# ndufaf6 (NADH dehydrogenase (ubiquinone) complex I, assembly factor 6) in Danio rerio

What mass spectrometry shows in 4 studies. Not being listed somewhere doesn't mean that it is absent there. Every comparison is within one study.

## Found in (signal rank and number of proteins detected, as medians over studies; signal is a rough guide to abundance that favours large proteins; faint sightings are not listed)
ventricle  rank 1700 of 5000 (1 study)
atrium  rank 1900 of 5300 (1 study)
PAC2 cells  rank 3400 of 6400 (1 study)
sperm  rank 3100 of 4700 (1 study)
embryo  rank 3900 of 7700 (1 study)